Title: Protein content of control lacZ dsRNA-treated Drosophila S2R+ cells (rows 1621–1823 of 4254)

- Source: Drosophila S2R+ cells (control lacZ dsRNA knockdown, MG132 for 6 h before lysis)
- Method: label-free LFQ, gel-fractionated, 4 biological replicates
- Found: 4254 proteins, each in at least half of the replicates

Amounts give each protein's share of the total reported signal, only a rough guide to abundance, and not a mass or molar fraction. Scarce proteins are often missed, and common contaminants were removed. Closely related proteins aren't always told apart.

symbol,description,abundance (ppm)
EloC,"Elongin C, isoform A",76
Ntan1,"N-terminal amidohydrolase 1, isoform C",76
sau,Golgi phosphoprotein 3 homolog sauron,76
nej,"Nejire, isoform E",76
Orct,Organic cation transporter protein,76
Dys,"Dystrophin, isoforms A/C/F/G/H",76
Rrp1,Recombination repair protein 1,76
tzn,"CG4365, isoform B",76
CG11688,Aminopeptidase,75
LRP1,"LDL receptor protein 1, isoform G",75
COX5A,"Cytochrome c oxidase subunit 5A, mitochondrial",75
Pi4KIIalpha,Phosphatidylinositol 4-kinase type 2,75
Lis-1,Lissencephaly-1 homolog,75
C3G,Guanine nucleotide-releasing factor 2,75
Nmnat,Nicotinamide-nucleotide adenylyltransferase,75
CG31035,WD repeat-containing protein 44,75
Fis1,Mitochondrial fission 1 protein,75
Usp8,Ubiquitin carboxyl-terminal hydrolase,75
Ns4,Guanine nucleotide-binding protein-like 1,75
Zir,LD20667p,74
UbcE2M,Nedd8-conjugating enzyme UbcE2M,74
Grasp65,Grasp65,74
Dmel\CG11790,GH08893p,73
dco,Discs overgrown protein kinase,73
Prp31,U4/U6 small nuclear ribonucleoprotein Prp31,73
RPA2,CG9273 protein,73
Pak,Serine/threonine-protein kinase Pak,73
CG9004,Nucleolar MIF4G domain-containing protein 1 homolog,73
Exo70,Exocyst complex component 7,73
MBD-R2,Protein MBD-R2,73
Rab10,LD39986p,73
Ugt317A1,RE07815p,73
l(1)G0230,"ATP synthase, delta subunit, isoform A",73
Rs1,RNA helicase,73
bocks,LEM domain-containing protein Bocksbeutel,73
CG6454,"CG6454, isoform D",73
CG9425,"CG9425, isoform B",73
Fam114A,FI01459p,73
gw,Protein Gawky,72
Ublcp1,Ubiquitin-like domain-containing CTD phosphatase 1,72
Ptp61F,Tyrosine-protein phosphatase non-receptor type 61F,72
Sf3a1,Splicing factor 3A subunit 1,72
bor,ATPase family AAA domain-containing protein 3A homolog,72
Otud6,ubiquitinyl hydrolase 1,72
abo,Abnormal oocyte,72
BcDNA.GH04978,"CG7028, isoform D",72
Su(fu),Suppressor of fused homolog,72
rush,Pleckstrin homology domain-containing family F member 1 homolog,72
GAPcenA,"GTPase activating protein and centrosome-associated ortholog, isoform B",72
JhI-26,Juvenile hormone-inducible protein 26,72
lwr,SUMO-conjugating enzyme,72
timeout,Timeout,72
Gs1l,Probable pseudouridine-5'-phosphatase,72
galla-2,MIP18 family protein galla-2,71
UbcE2H,Ubiquitin-conjugating enzyme E2 H,71
Kaz,E3 ubiquitin-protein transferase MAEA,71
Tbce,Tubulin-specific chaperone E,71
CG4098-PA,Nudix hydrolase domain-containing protein,71
Nubp2,Cytosolic Fe-S cluster assembly factor Nubp2 homolog,71
Mat89Ba,Nucleolar protein 6,71
cN-IIIB,7-methylguanosine phosphate-specific 5'-nucleotidase,71
MED1,Mediator of RNA polymerase II transcription subunit 1,71
armi,Probable RNA helicase armi,70
Dmel\CG13384,SD05512p,70
Su(var)2-HP2,"Su(Var)2-HP2, isoform A",70
CG3434,Queuine tRNA-ribosyltransferase accessory subunit 2,70
Caf1-180,"Chromatin assembly factor 1, p180 subunit",70
CG7194,Cyclic GMP-AMP synthase-like protein,70
CG31548,Ketoreductase domain-containing protein,70
Uev1A,GEO06356p1,70
Patronin,Patronin,70
SD09067p,DUF2428 domain-containing protein,70
Tnpo-SR,Transportin-3,69
sl,Phosphoinositide phospholipase C,69
Nup58,Nuclear pore complex protein Nup58,69
xmas,Protein xmas,69
SMAP,FI20236p1,69
qkr58E-2,"Quaking related 58E-2, isoform A",69
CG2051,"CG2051, isoform A",69
CG6073,Protein HGH1 homolog,69
Gclm,GCS light chain,69
Dpit47,"DNA polymerase interacting tetratricopeptide repeat-containing, protein of 47 kDa",69
SrpRbeta,Signal recognition particle receptor subunit beta,69
ash2,Set1/Ash2 histone methyltransferase complex subunit ASH2,69
CG17465,LD18032p,69
Top1,DNA topoisomerase 1,68
rumi,O-glucosyltransferase rumi,68
ctp,"Dynein light chain 1, cytoplasmic",68
cyp33,Peptidyl-prolyl cis-trans isomerase E,68
Polr3B,DNA-directed RNA polymerase III subunit RPC2,68
CG30291,CDK5RAP3 protein homolog,68
Dmel\CG1951,LD39455p,68
CG10600,"Uncharacterized protein, isoform C",68
Dad1,Dolichyl-diphosphooligosaccharide--protein glycosyltransferase subunit DAD1,68
Ptpa,Serine/threonine-protein phosphatase 2A activator,68
Ire1,Inositol-requiring enzyme-1,68
Tango4,Pleiotropic regulator 1,68
CG12096,26S proteasome non-ATPase regulatory subunit 5,68
Dhrs4,Dehydrogenase/reductase 4,68
Gpdh1,"Glycerol-3-phosphate dehydrogenase [NAD(+)], cytoplasmic",68
Pss,Phosphatidylserine synthase,68
egl,"Egalitarian, isoform B",67
Pka-R2,cAMP-dependent protein kinase type II regulatory subunit,67
bcn92,LYR motif-containing protein 4 homolog,67
Tspo,GH02075p,67
SCAR,Wiskott-Aldrich syndrome protein family member,67
Grx5,"Glutaredoxin-related protein 5, mitochondrial",67
Vps53,Vacuolar protein sorting-associated protein 53 homolog,67
vih,Ubiquitin-conjugating enzyme E2 C,67
Ude,"Uracil-DNA degrading factor, isoform B",67
glob1,"Globin 1, isoform A",67
Prat,Amidophosphoribosyltransferase,67
Sec5,Exocyst complex component 2,67
su(f),Protein suppressor of forked,67
IntS11,Integrator complex subunit 11,67
mei-9,DNA repair endonuclease XPF,66
egg,Histone-lysine N-methyltransferase eggless,66
CG8230,Dymeclin,66
Cds,"Phosphatidate cytidylyltransferase, photoreceptor-specific",66
Dmel\CG5126,LD42035p,66
CG5356,U6 snRNA-associated Sm-like protein LSm4,66
CG3744-RC,"CG3744, isoform D",66
GstE13,"Glutathione S transferase E13, isoform A",66
Incenp,"Inner centromere protein, isoform A",66
Gar1,H/ACA ribonucleoprotein complex subunit 1,66
TfIIS,Transcription elongation factor S-II,66
CG9853,Golgi to ER traffic protein 4 homolog,66
Dlst,"Dihydrolipoyllysine-residue succinyltransferase component of 2-oxoglutarate dehydrogenase complex, mitochondrial",66
CG5382,Zinc finger protein-like 1 homolog,65
Gmer,Probable GDP-L-fucose synthase,65
Acox57D-p,Acyl-coenzyme A oxidase,65
Nup62,Nuclear pore glycoprotein p62,65
Fundc1,RE45833p,65
CG7945,"CG7945, isoform A",65
pn,EG:152A3.5 protein (Fbgn0003116,65
syd,JNK-interacting protein 3,65
Dmel\CG13901,Protein DPCD,65
CG7946,"CG7946, isoform A",65
dsh,Segment polarity protein dishevelled,65
Bhmt,Betaine-homocysteine S-methyltransferase,65
SmD2,Probable small nuclear ribonucleoprotein Sm D2,65
vlc,RE52822p,64
CHKov2,CHK domain ov2,64
Dmel\CG13220,GEO09659p1,64
CG16771,alkaline phosphatase,64
Ns2,Nuclear GTP binding protein,64
CG9471-RA,"CG9471, isoform A",64
Mad1,FI09619p,64
kay,"Transcription factor kayak, isoforms A/B/F",64
Rfc37,Replication factor C subunit 2,64
Gga,"Golgi-localized, gamma-adaptin ear containing, ARF binding protein",64
Caper,"Caper, isoform A",64
Cbs,Cystathionine beta-synthase,64
CG7477,RE59232p,64
koi,Klaroid protein,64
pkaap,FI03282p,64
CG5789-RA,"CG5789, isoform A",63
Ythdc1,YTH domain-containing protein 1,63
robl,Dynein light chain roadblock,63
Tdp1,Tyrosyl-DNA phosphodiesterase 1,63
cg12129,LD21545p,63
Noc2,Nucleolar complex protein 2,63
Lig4,,63
CG8578,"CG8578, isoform A",63
CG1578,"CG1578, isoform A",63
Dmel\CG12608,LD30439p,63
Usp39,Ubiquitin carboxyl-terminal hydrolase 39,63
Dmel\CG7806,LD42916p,62
PSMG1,Proteasome assembly chaperone 1,62
nrv2,Sodium/potassium-transporting ATPase subunit beta-2,62
UK114,RutC family protein UK114,62
EMC7,ER membrane protein complex subunit 7,62
Fcp1,"TFIIF-interacting CTD phosphatase, isoform A",62
CG2100,"CG2100, isoform A",62
Non3,Ribosome production factor 2 homolog,62
mip130,LD07342p,62
Cyp6u1,Probable cytochrome P450 6u1,62
Polr1C,DNA-directed RNA polymerases I and III subunit RPAC1,62
Gyf,GIGYF family protein Gyf,62
Meltrin,"Meltrin, isoform D",62
CG2023,"CG2023, isoform A",62
krimp,Tudor domain-containing protein krimp,62
Mys45A,Protein SDA1 homolog,62
Coq9,"Ubiquinone biosynthesis protein COQ9, mitochondrial",62
imd,Protein immune deficiency,62
AIMP3,AaRS-interacting multifunctional protein 3,62
Fancd2,Fanconi anemia group D2 protein homolog,62
CG6512,"CG6512, isoform A",62
Zip99C,Zinc transporter ZIP13 homolog,61
GAA1,Glycosylphosphatidylinositol anchor attachment 1 ortholog,61
APP-BP1,Nedd8-activating enzyme E1 regulatory subunit,61
Ent2,"Equilibrative nucleoside transporter 2, isoform A",61
Tango5,FI17817p1,61
Ube3a,HECT-type E3 ubiquitin transferase,61
Dmel\CG6962,LD28817p,61
Abl,Tyrosine-protein kinase Abl,61
Irbp,ATP-dependent DNA helicase 2 subunit 1,61
ZnT63C,LD22804p,61
Aladin,Aladin,60
Dmel\CG33116,FI05338p,60
Hou,Houki,60
Dmel\CG2921,Sugar phosphate phosphatase,60
Sec15,Exocyst complex component 6,60